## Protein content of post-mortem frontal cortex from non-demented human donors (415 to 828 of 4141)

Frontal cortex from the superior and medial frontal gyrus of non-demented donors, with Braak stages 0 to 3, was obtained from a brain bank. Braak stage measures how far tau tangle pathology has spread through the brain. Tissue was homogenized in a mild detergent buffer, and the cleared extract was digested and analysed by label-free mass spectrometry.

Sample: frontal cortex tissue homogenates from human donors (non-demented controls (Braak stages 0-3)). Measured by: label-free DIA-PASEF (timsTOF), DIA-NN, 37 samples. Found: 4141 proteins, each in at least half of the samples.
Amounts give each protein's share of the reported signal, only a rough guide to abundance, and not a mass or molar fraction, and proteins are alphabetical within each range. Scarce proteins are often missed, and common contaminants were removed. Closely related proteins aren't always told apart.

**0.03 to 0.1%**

| gene | name |
| --- | --- |
| AARS1 | Alanine--tRNA ligase, cytoplasmic |
| ABHD10 | Palmitoyl-protein thioesterase ABHD10, mitochondrial |
| ABI2 | Abl interactor 2 |
| ACAT1 | Acetyl-CoA acetyltransferase, mitochondrial |
| ACO1 | Cytoplasmic aconitate hydratase |
| ACTN4 | Alpha-actinin-4 |
| ACTR2 | Actin-related protein 2 |
| ACYP2 | Acylphosphatase-2 |
| AHCY | Adenosylhomocysteinase |
| AK3 | GTP:AMP phosphotransferase AK3, mitochondrial |
| AK4 | Adenylate kinase 4, mitochondrial |
| AKR1A1 | Aldo-keto reductase family 1 member A1 |
| ALDH4A1 | Delta-1-pyrroline-5-carboxylate dehydrogenase, mitochondrial |
| ANK2 | Ankyrin-2 |
| ANXA11 | Annexin A11 |
| ANXA7 | Annexin A7 |
| AP2A1 | AP-2 complex subunit alpha-1 |
| AP2A2 | AP-2 complex subunit alpha-2 |
| APLP1 | Amyloid beta precursor like protein 1 |
| APMAP | Adipocyte plasma membrane-associated protein |
| APOE | Apolipoprotein E |
| APOO | MICOS complex subunit MIC26 |
| ARF5 | ADP-ribosylation factor 5 |
| ARHGDIA | Rho GDP-dissociation inhibitor 1 |
| ATP1B2 | Sodium/potassium-transporting ATPase subunit beta-2 |
| ATP5PF | ATP synthase peripheral stalk subunit F6, mitochondrial |
| ATP6V0D1 | V-type proton ATPase subunit d 1 |
| ATP6V1C1 | V-type proton ATPase subunit C 1 |
| ATP6V1E1 | V-type proton ATPase subunit E 1 |
| ATP6V1H | V-type proton ATPase subunit H |
| AUH | Methylglutaconyl-CoA hydratase, mitochondrial |
| BAG6 | Large proline-rich protein BAG6 |
| BASP1 | Brain acid soluble protein 1 |
| BDH1 | D-beta-hydroxybutyrate dehydrogenase, mitochondrial |
| BLVRA | Biliverdin reductase A |
| C17orf78 | Uncharacterized protein C17orf78 |
| CADPS | Calcium-dependent secretion activator 1 |
| CAND1 | Cullin-associated NEDD8-dissociated protein 1 |
| CAP1 | Adenylyl cyclase-associated protein 1 |
| CAPNS1 | Calpain small subunit 1 |
| CAPZB | F-actin-capping protein subunit beta |
| CCT2 | T-complex protein 1 subunit beta |
| CCT5 | T-complex protein 1 subunit epsilon |
| CCT8 | T-complex protein 1 subunit theta |
| CD44 | CD44 antigen |
| CD59 | CD59 glycoprotein |
| CKM | Creatine kinase M-type |
| CMBL | Carboxymethylenebutenolidase homolog |
| CMPK1 | UMP-CMP kinase |
| CNN3 | Calponin-3 |
| COPS4 | COP9 signalosome complex subunit 4 |
| COQ9 | Ubiquinone biosynthesis protein COQ9, mitochondrial |
| COX6B1 | Cytochrome c oxidase subunit 6B1 |
| CPLX1 | Complexin-1 |
| CPNE3 | Copine-3 |
| CRYL1 | Lambda-crystallin homolog |
| CRYM | Ketimine reductase mu-crystallin |
| CSRP1 | Cysteine and glycine-rich protein 1 |
| CTBP1 | C-terminal-binding protein 1 |
| DAG1 | Dystroglycan 1 |
| DCTN1 | Dynactin subunit 1 |
| DCTN2 | Dynactin subunit 2 |
| DECR1 | 2,4-dienoyl-CoA reductase [(3E)-enoyl-CoA-producing], mitochondrial |
| DLAT | Dihydrolipoyllysine-residue acetyltransferase component of pyruvate dehydrogenase complex, mitochondrial |
| DPYSL5 | Dihydropyrimidinase-related protein 5 |
| DSTN | Destrin |
| DUSP3 | Dual specificity protein phosphatase 3 |
| DYNLL2 | Dynein light chain 2, cytoplasmic |
| ECHS1 | Enoyl-CoA hydratase, mitochondrial |
| EEF1A1/EEF1A1P5 | Elongation factor 1-alpha 1 |
| EIF5A | Eukaryotic translation initiation factor 5A-1 |
| ELOC | Elongin-C |
| EPHX1 | Epoxide hydrolase 1 |
| EPN1 | Epsin-1 |
| ETFA | Electron transfer flavoprotein subunit alpha, mitochondrial |
| ETFB | Electron transfer flavoprotein subunit beta |
| FABP7 | Fatty acid-binding protein, brain |
| FARSB | Phenylalanine--tRNA ligase beta subunit |
| FASN | Fatty acid synthase |
| FGB | Fibrinogen beta chain |
| FGG | Fibrinogen gamma chain |
| FKBP3 | Peptidyl-prolyl cis-trans isomerase FKBP3 |
| FLOT2 | Flotillin-2 |
| G6PD | Glucose-6-phosphate 1-dehydrogenase |
| GATD3B | Putative glutamine amidotransferase-like class 1 domain-containing protein 3B, mitochondrial |
| GDAP1 | Ganglioside-induced differentiation-associated protein 1 |
| GNG10 | Guanine nucleotide-binding protein G(I)/G(S)/G(O) subunit gamma-10 |
| GPD2 | Glycerol-3-phosphate dehydrogenase, mitochondrial |
| GPRC5B | G-protein coupled receptor family C group 5 member B |
| GPX4 | Phospholipid hydroperoxide glutathione peroxidase GPX4 |
| GRHPR | Glyoxylate reductase/hydroxypyruvate reductase |
| HAGH | Hydroxyacylglutathione hydrolase, mitochondrial |
| HAPLN1 | Hyaluronan and proteoglycan link protein 1 |
| HAPLN2 | Hyaluronan and proteoglycan link protein 2 |
| HNRNPK | Heterogeneous nuclear ribonucleoprotein K |
| HPCAL1 | Hippocalcin-like protein 1 |
| HSDL2 | Hydroxysteroid dehydrogenase-like protein 2 |
| HSPA2 | Heat shock-related 70 kDa protein 2 |
| ICAM5 | Intercellular adhesion molecule 5 |
| IDH3B | Isocitrate dehydrogenase [NAD] subunit beta, mitochondrial |
| IGHA1 | Immunoglobulin heavy constant alpha 1 |
| IGLL5 | Immunoglobulin lambda-like polypeptide 5 |
| IMMT | MICOS complex subunit MIC60 |
| IMPA1 | Inositol monophosphatase 1 |
| JAM3 | Junctional adhesion molecule C |
| KBTBD11 | Kelch repeat and BTB domain-containing protein 11 |
| KGD4 | Alpha-ketoglutarate dehydrogenase component 4 |
| KIAA0513 | Uncharacterized protein KIAA0513 |
| KPNB1 | Importin subunit beta-1 |
| LAMP2 | Lysosome-associated membrane glycoprotein 2 |
| LASP1 | LIM and SH3 domain protein 1 |
| LGALS3 | Galectin-3 |
| LMNA | Prelamin-A/C |
| LMNB2 | Lamin-B2 |
| LSAMP | Limbic system-associated membrane protein |
| MAOA | Amine oxidase [flavin-containing] A |
| MAP1B | Microtubule-associated protein 1B |
| MAP1LC3B2/MAP1LC3B | Microtubule-associated protein 1 light chain 3 beta 2 |
| MAP2K1 | Dual specificity mitogen-activated protein kinase kinase 1 |
| MAP6 | Microtubule-associated protein 6 |
| MAPK3 | Mitogen-activated protein kinase 3 |
| MAT2A | S-adenosylmethionine synthase isoform type-2 |
| MBLAC2 | Acyl-coenzyme A thioesterase MBLAC2 |
| ME1 | NADP-dependent malic enzyme |
| NAXD | ATP-dependent (S)-NAD(P)H-hydrate dehydratase |
| NCALD | Neurocalcin-delta |
| NCAM2 | Neural cell adhesion molecule 2 |
| NCDN | Neurochondrin |
| NDUFA13 | NADH dehydrogenase [ubiquinone] 1 alpha subcomplex subunit 13 |
| NDUFA2 | NADH dehydrogenase [ubiquinone] 1 alpha subcomplex subunit 2 |
| NDUFA5 | NADH dehydrogenase [ubiquinone] 1 alpha subcomplex subunit 5 |
| NDUFA8 | NADH dehydrogenase [ubiquinone] 1 alpha subcomplex subunit 8 |
| NDUFS5 | NADH dehydrogenase [ubiquinone] iron-sulfur protein 5 |
| NDUFS7 | NADH dehydrogenase [ubiquinone] iron-sulfur protein 7, mitochondrial |
| NDUFV1 | NADH dehydrogenase [ubiquinone] flavoprotein 1, mitochondrial |
| NDUFV2 | NADH dehydrogenase [ubiquinone] flavoprotein 2, mitochondrial |
| NECAP1 | Adaptin ear-binding coat-associated protein 1 |
| NECTIN1 | Nectin-1 |
| NEFL | Neurofilament light polypeptide |
| NNT | NAD(P) transhydrogenase, mitochondrial |
| NPTX1 | Neuronal pentraxin-1 |
| NSF | Vesicle-fusing ATPase |
| NUCB1 | Nucleobindin-1 |
| OGDH | 2-oxoglutarate dehydrogenase complex component E1 |
| OGDHL | 2-oxoglutarate dehydrogenase-like, mitochondrial |
| OMG | Oligodendrocyte-myelin glycoprotein |
| OPALIN | Opalin |
| P4HB | Protein disulfide-isomerase |
| PABPC1 | Polyadenylate-binding protein 1 |
| PAFAH1B1 | Platelet-activating factor acetylhydrolase IB subunit beta |
| PCBD2 | Pterin-4-alpha-carbinolamine dehydratase 2 |
| PDE2A | cGMP-dependent 3',5'-cyclic phosphodiesterase |
| PGD | 6-phosphogluconate dehydrogenase, decarboxylating |
| PGLS | 6-phosphogluconolactonase |
| PGM1 | Phosphoglucomutase-1 |
| PGM2L1 | Glucose 1,6-bisphosphate synthase |
| PHB1 | Prohibitin 1 |
| PHB2 | Prohibitin-2 |
| PHYHIP | Phytanoyl-CoA hydroxylase-interacting protein |
| PIP4K2A | Phosphatidylinositol 5-phosphate 4-kinase type-2 alpha |
| PITHD1 | PITH domain-containing protein 1 |
| PITPNB | Phosphatidylinositol transfer protein beta isoform |
| PLCB1 | 1-phosphatidylinositol 4,5-bisphosphate phosphodiesterase beta-1 |
| PLEC | Plectin |
| PLXNA1 | Plexin-A1 |
| PMP2 | Myelin P2 protein |
| PMPCB | Mitochondrial-processing peptidase subunit beta |
| PNPO | Pyridoxine-5'-phosphate oxidase |
| PPM1A | Protein phosphatase 1A |
| PPP1R7 | Protein phosphatase 1 regulatory subunit 7 |
| PPP2R2A | Serine/threonine-protein phosphatase 2A 55 kDa regulatory subunit B alpha isoform |
| PPP2R5E | Serine/threonine-protein phosphatase 2A 56 kDa regulatory subunit epsilon isoform |
| PRDX4 | Peroxiredoxin-4 |
| PREPL | Prolyl endopeptidase-like |
| PRKCB | Protein kinase C beta type |
| PRPSAP2 | Phosphoribosyl pyrophosphate synthase-associated protein 2 |
| PRRT2 | Proline-rich transmembrane protein 2 |
| PSMA1 | Proteasome subunit alpha type-1 |
| PSMA3 | Proteasome subunit alpha type-3 |
| PSMB1 | Proteasome subunit beta type-1 |
| PSMD6 | 26S proteasome non-ATPase regulatory subunit 6 |
| PTPRZ1 | Receptor-type tyrosine-protein phosphatase zeta |
| RAB3C | Ras-related protein Rab-3C |
| RAB7A | Ras-related protein Rab-7a |
| RAD23A | UV excision repair protein RAD23 homolog A |
| RALA | Ras-related protein Ral-A |
| RAP1A | Ras-related protein Rap-1A |
| RHOB | Rho-related GTP-binding protein RhoB |
| RNH1 | Ribonuclease inhibitor |
| RO60 | RNA-binding protein RO60 |
| RPS12 | Small ribosomal subunit protein eS12 |
| RTCB | RNA-splicing ligase RtcB homolog |
| RTN4 | Reticulon-4 |
| SCAMP1 | Secretory carrier-associated membrane protein 1 |
| SCAMP5 | Secretory carrier-associated membrane protein 5 |
| SELENBP1 | Methanethiol oxidase |
| SEPTIN4 | Septin-4 |
| SEPTIN9 | Septin-9 |
| SERPINA3 | Alpha-1-antichymotrypsin |
| SFXN1 | Sideroflexin-1 |
| SH3GLB1 | Endophilin-B1 |
| SLC44A1 | Choline transporter-like protein 1 |
| SPARCL1 | SPARC-like protein 1 |
| STX1A | Syntaxin-1A |
| SV2B | Synaptic vesicle glycoprotein 2B |
| SVIP | Small VCP/p97-interacting protein |
| SYN3 | Synapsin-3 |
| SYNCRIP | Heterogeneous nuclear ribonucleoprotein Q |
| SYNM | Synemin |
| SYNPR | Synaptoporin |
| TCP1 | T-complex protein 1 subunit alpha |
| TMEM65 | Transmembrane protein 65 |
| TMOD2 | Tropomodulin-2 |
| TOLLIP | Toll-interacting protein |
| TOMM70 | Mitochondrial import receptor subunit TOM70 |
| TPM4 | Tropomyosin alpha-4 chain |
| TPT1 | Translationally-controlled tumor protein |
| TTYH1 | Protein tweety homolog 1 |
| TUFM | Elongation factor Tu, mitochondrial |
| TXNL1 | Thioredoxin-like protein 1 |
| TXNRD1 | Thioredoxin reductase 1, cytoplasmic |
| UBE2I | SUMO-conjugating enzyme UBC9 |
| UBE2V2 | Ubiquitin-conjugating enzyme E2 variant 2 |
| UQCR10 | Cytochrome b-c1 complex subunit 9 |
| UQCRB | Cytochrome b-c1 complex subunit 7 |
| VAMP2 | Vesicle-associated membrane protein 2 |
| VAT1 | Synaptic vesicle membrane protein VAT-1 homolog |
| VBP1 | Prefoldin subunit 3 |
| VDAC3 | Non-selective voltage-gated ion channel VDAC3 |
| WARS1 | Tryptophan--tRNA ligase, cytoplasmic |
| WASF1 | Actin-binding protein WASF1 |

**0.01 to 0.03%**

| symbol | name |
| --- | --- |
| ABHD12 | Lysophosphatidylserine lipase ABHD12 |
| ABHD14B | Putative protein-lysine deacylase ABHD14B |
| ACAT2 | Acetyl-CoA acetyltransferase, cytosolic |
| ACLY | ATP-citrate synthase |
| ACP1 | Low molecular weight phosphotyrosine protein phosphatase |
| ACSL6 | Long-chain-fatty-acid--CoA ligase 6 |
| ACSS3 | Acyl-CoA synthetase short-chain family member 3, mitochondrial |
| ACYP1 | Acylphosphatase-1 |
| ADAM22 | Disintegrin and metalloproteinase domain-containing protein 22 |
| AFG3L2 | Mitochondrial inner membrane m-AAA protease component AFG3L2 |
| AKR1B1 | Aldo-keto reductase family 1 member B1 |
| AKR7A2 | Aflatoxin B1 aldehyde reductase member 2 |
| ALCAM | CD166 antigen |
| ALDH1A1 | Aldehyde dehydrogenase 1A1 |
| ALDH1L1 | Cytosolic 10-formyltetrahydrofolate dehydrogenase |
| APRT | Adenine phosphoribosyltransferase |
| ARL8B | ADP-ribosylation factor-like protein 8B |
| ARPC1A | Actin-related protein 2/3 complex subunit 1A |
| ARPC3 | Actin-related protein 2/3 complex subunit 3 |
| ARPC4 | Actin-related protein 2/3 complex subunit 4 |
| ASAH1 | Acid ceramidase |
| ATG7 | Ubiquitin-like modifier-activating enzyme ATG7 |
| ATIC | Bifunctional purine biosynthesis protein ATIC |
| ATL1 | Atlastin-1 |
| ATP5ME | ATP synthase F(0) complex subunit e, mitochondrial |
| ATP5MJ | ATP synthase F(0) complex subunit j, mitochondrial |
| ATP5MK | ATP synthase F(0) complex subunit k, mitochondrial |
| ATP6V1G2 | V-type proton ATPase subunit G 2 |
| BSCL2 | Seipin |
| C1QBP | Complement component 1 Q subcomponent-binding protein, mitochondrial |
| CAPN1 | Calpain-1 catalytic subunit |
| CAPZA2 | F-actin-capping protein subunit alpha-2 |
| CARHSP1 | Calcium-regulated heat-stable protein 1 |
| CAT | Catalase |
| CCK | Cholecystokinin |
| CCT3 | T-complex protein 1 subunit gamma |
| CHL1 | Neural cell adhesion molecule L1-like protein |
| CLSTN1 | Calsyntenin-1 |
| CLU | Clusterin |
| CMTM5 | CKLF-like MARVEL transmembrane domain-containing protein 5 |
| CNTNAP1 | Contactin-associated protein 1 |
| CNTNAP2 | Contactin-associated protein-like 2 |
| COPS2 | COP9 signalosome complex subunit 2 |
| CORO1A | Coronin-1A |
| COX5A | Cytochrome c oxidase subunit 5A, mitochondrial |
| COX7C | Cytochrome c oxidase subunit 7C, mitochondrial |
| CPNE5 | Copine-5 |
| CRKL | Crk-like protein |
| CUL5 | Cullin-5 |
| CUTA | Protein CutA |
| CYB5A | Cytochrome b5 |
| CYFIP2 | Cytoplasmic FMR1-interacting protein 2 |
| CYRIB | CYFIP-related Rac1 interactor B |
| DCXR | L-xylulose reductase |
| DDB1 | DNA damage-binding protein 1 |
| DNAH5 | Dynein axonemal heavy chain 5 |
| DNAJC5 | DnaJ homolog subfamily C member 5 |
| DPP7 | Dipeptidyl peptidase 2 |
| DYNC1H1 | Cytoplasmic dynein 1 heavy chain 1 |
| ECH1 | Delta(3,5)-Delta(2,4)-dienoyl-CoA isomerase, mitochondrial |
| EEF1B2 | Elongation factor 1-beta |
| EFHD2 | EF-hand domain-containing protein D2 |
| EHD1 | EH domain-containing protein 1 |
| ENSA | Alpha-endosulfine |
| EPB41L1 | Band 4.1-like protein 1 |
| EPB41L2 | Band 4.1-like protein 2 |
| FAHD1 | Oxaloacetate tautomerase FAHD1, mitochondrial |
| FBXO2 | F-box only protein 2 |
| FDPS | Farnesyl pyrophosphate synthase |
| FGA | Fibrinogen alpha chain |
| FKBP2 | Peptidyl-prolyl cis-trans isomerase FKBP2 |
| FKBP4 | Peptidyl-prolyl cis-trans isomerase FKBP4 |
| GABARAPL2 | Gamma-aminobutyric acid receptor-associated protein-like 2 |
| GAMT | Guanidinoacetate N-methyltransferase |
| GGT7 | Glutathione hydrolase 7 |
| GMFB | Glia maturation factor beta |
| GNA13 | Guanine nucleotide-binding protein subunit alpha-13 |
| GNAI1 | Guanine nucleotide-binding protein G(i) subunit alpha-1 |
| GNAQ | Guanine nucleotide-binding protein G(q) subunit alpha |
| GNB5 | Guanine nucleotide-binding protein subunit beta-5 |
| GPD1L | Glycerol-3-phosphate dehydrogenase 1-like protein |
| GPM6B | Neuronal membrane glycoprotein M6-b |
| GRB2 | Growth factor receptor-bound protein 2 |
| GSTM2 | Glutathione S-transferase Mu 2 |
| GSTM5 | Glutathione S-transferase Mu 5 |
| HADH | Hydroxyacyl-coenzyme A dehydrogenase, mitochondrial |
| HDGF | Hepatoma-derived growth factor |
| HNRNPA2B1 | Heterogeneous nuclear ribonucleoproteins A2/B1 |
| HPCA | Neuron-specific calcium-binding protein hippocalcin |
| HPX | Hemopexin |
| HSPB1 | Heat shock protein beta-1 |
| IGKC | Immunoglobulin kappa constant |
| IPO5 | Importin-5 |
| KCNAB2 | Voltage-gated potassium channel subunit beta-2 |
| KTN1 | Kinectin |
| LETM1 | Mitochondrial proton/calcium exchanger protein |
| LHPP | Phospholysine phosphohistidine inorganic pyrophosphate phosphatase |
| LIN7A | Protein lin-7 homolog A |
| LONP1 | Lon protease homolog, mitochondrial |
| LTA4H | Leukotriene A-4 hydrolase |
| MAP7D2 | MAP7 domain-containing protein 2 |
| ME2 | NAD-dependent malic enzyme, mitochondrial |
| MGLL | Monoglyceride lipase |
| MSN | Moesin |
| MTCH2 | Mitochondrial carrier homolog 2 |
| NAXE | NAD(P)H-hydrate epimerase |
| NCEH1 | Neutral cholesterol ester hydrolase 1 |
| NCKAP1 | Nck-associated protein 1 |
| NCS1 | Neuronal calcium sensor 1 |
| NDRG1 | Protein NDRG1 |
| NDRG3 | Protein NDRG3 |
| NDUFA11 | NADH dehydrogenase [ubiquinone] 1 alpha subcomplex subunit 11 |
| NDUFA9 | NADH dehydrogenase [ubiquinone] 1 alpha subcomplex subunit 9, mitochondrial |
| NDUFAF2 | NADH dehydrogenase [ubiquinone] 1 alpha subcomplex assembly factor 2 |
| NDUFB4 | NADH dehydrogenase [ubiquinone] 1 beta subcomplex subunit 4 |
| NDUFB7 | NADH dehydrogenase [ubiquinone] 1 beta subcomplex subunit 7 |
| NDUFB8 | NADH dehydrogenase [ubiquinone] 1 beta subcomplex subunit 8, mitochondrial |
| NIF3L1 | NIF3-like protein 1 |
| NIT2 | Omega-amidase NIT2 |
| NQO1 | NAD(P)H dehydrogenase [quinone] 1 |
| NQO2 | Ribosyldihydronicotinamide dehydrogenase [quinone] |
| NTM | Neurotrimin |
| NUDCD3 | NudC domain-containing protein 3 |
| OPCML | Opioid-binding protein/cell adhesion molecule |
| PACSIN2 | Protein kinase C and casein kinase substrate in neurons protein 2 |
| PAICS | Bifunctional phosphoribosylaminoimidazole carboxylase/phosphoribosylaminoimidazole succinocarboxamide synthetase |
| PALS2 | Protein PALS2 |
| PCBD1 | Pterin-4-alpha-carbinolamine dehydratase |
| PCCA | Propionyl-CoA carboxylase alpha chain, mitochondrial |
| PCYOX1 | Prenylcysteine oxidase 1 |
| PDCD6IP | Programmed cell death 6-interacting protein |
| PEF1 | Peflin |
| PFKP | ATP-dependent 6-phosphofructokinase, platelet type |
| PLD3 | 5'-3' exonuclease PLD3 |
| PLLP | Plasmolipin |
| PPA1 | Inorganic pyrophosphatase |
| PPP3R1 | Calcineurin subunit B type 1 |
| PREP | Prolyl endopeptidase |
| PRKCSH | Glucosidase 2 subunit beta |
| PRPS1 | Ribose-phosphate pyrophosphokinase 1 |
| PSMA5 | Proteasome subunit alpha type-5 |
| PSMA6 | Proteasome subunit alpha type-6 |
| PSME1 | Proteasome activator complex subunit 1 |
| PTGES3 | Prostaglandin E synthase 3 |
| PYGM | Glycogen phosphorylase, muscle form |
| RAB1A | Ras-related protein Rab-1A |
| RAB23 | Ras-related protein Rab-23 |
| RAB4B | Ras-related protein Rab-4B |
| RAD23B | UV excision repair protein RAD23 homolog B |
| RAP2A | Ras-related protein Rap-2a |
| RIDA | 2-iminobutanoate/2-iminopropanoate deaminase |
| RPL5 | Large ribosomal subunit protein uL18 |
| RPS21 | Small ribosomal subunit protein eS21 |
| RPS9 | Small ribosomal subunit protein uS4 |
| RTRAF | RNA transcription, translation and transport factor protein |
| SAR1B | Small COPII coat GTPase SAR1B |
| SARS1 | Serine--tRNA ligase, cytoplasmic |
| SCCPDH | Saccharopine dehydrogenase-like oxidoreductase |
| SEPTIN6 | Septin-6 |
| SETSIP/SET | Protein SETSIP |
| SFXN5 | Sideroflexin-5 |
| SLC22A23 | Solute carrier family 22 member 23 |
| SLC25A12 | Electrogenic aspartate/glutamate antiporter SLC25A12, mitochondrial |
| SNX6 | Sorting nexin-6 |
| SSBP1 | Single-stranded DNA-binding protein, mitochondrial |
| ST13 | Hsc70-interacting protein |
| STAM | Signal transducing adapter molecule 1 |
| SULT4A1 | Sulfotransferase 4A1 |
| SUMO3 | Small ubiquitin-related modifier 3 |
| SYNJ2BP | Synaptojanin-2-binding protein |
| TMEM126A | Transmembrane protein 126A |
| TOM1L2 | TOM1-like protein 2 |
| TPM1 | Tropomyosin alpha-1 chain |
| TRIM2 | Tripartite motif-containing protein 2 |
| TSC22D1 | TSC22 domain family protein 1 |
| TSPAN7 | Tetraspanin-7 |
| TTC1 | Tetratricopeptide repeat protein 1 |
| TXNDC12 | Thioredoxin domain-containing protein 12 |
| TXNDC17 | Thioredoxin domain-containing protein 17 |
| UBE2L3 | Ubiquitin-conjugating enzyme E2 L3 |
| VPS35 | Vacuolar protein sorting-associated protein 35 |
| YARS1 | Tyrosine--tRNA ligase, cytoplasmic |
| YWHAH | 14-3-3 protein eta |